## Change in pig kidney perfusate metabolites over 4 h of normothermic perfusion after warm ischemia

Pig kidneys were clamped for 60 min in the body to model warm ischemic acute kidney injury, then perfused ex situ at body temperature with a red blood cell-based fluid. Perfusate after 4 h is compared with the fluid sampled before the kidney was connected.

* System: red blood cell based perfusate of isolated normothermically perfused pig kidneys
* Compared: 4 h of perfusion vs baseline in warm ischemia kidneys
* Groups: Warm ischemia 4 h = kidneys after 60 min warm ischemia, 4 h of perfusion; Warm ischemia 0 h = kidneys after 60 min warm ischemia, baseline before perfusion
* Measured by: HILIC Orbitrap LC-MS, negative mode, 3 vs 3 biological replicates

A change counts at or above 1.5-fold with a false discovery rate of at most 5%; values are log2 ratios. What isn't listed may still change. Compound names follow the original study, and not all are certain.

Of 19 compounds compared, 16 were higher and 1 lower in “Warm ischemia 4 h” than in “Warm ischemia 0 h”.

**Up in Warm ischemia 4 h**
* Methionine [+5.8, 3/3 agree, q=4e-05]
* Serine [+4.9, 3/3 agree, q=2e-05]
* Tryptophan [+4.3, 3/3 agree, q=2e-05]
* Alanine [+4.2, 3/3 agree, q=1e-05]
* Tyrosine [+3.9, 3/3 agree, q=2e-05]
* Lactic acid [+3.9, 3/3 agree, q=1e-05]
* Threonine [+3.9, 3/3 agree, q=0.0001]
* Phenylalanine [+3.8, 3/3 agree, q=6e-05]
* Proline [+3.7, 3/3 agree, q=3e-05]
* Asparagine [+3.6, 3/3 agree, q=0.0002]
* Leucine or Isoleucine [+3.5, 3/3 agree, q=5e-05]
* Glycine [+2.9, 3/3 agree, q=2e-05]
* Valine [+2.6, 3/3 agree, q=0.001]
* Glutamic acid [+2.2, 3/3 agree, q=0.0009]
* Ornithine [+2.2, 3/3 agree, q=6e-05]
* Lysine [+1.5, 3/3 agree, q=0.0005]

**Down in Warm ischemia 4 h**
* Glutamine [-1.8, 3/3 agree, q=0.02]

Amino acids build up in the perfusate, with methionine and serine rising most, and alanine and lactate ranking high among the increases. Glutamic acid rises while glutamine falls. Red blood cells in the circuit contribute their own metabolism, particularly lactate from glycolysis.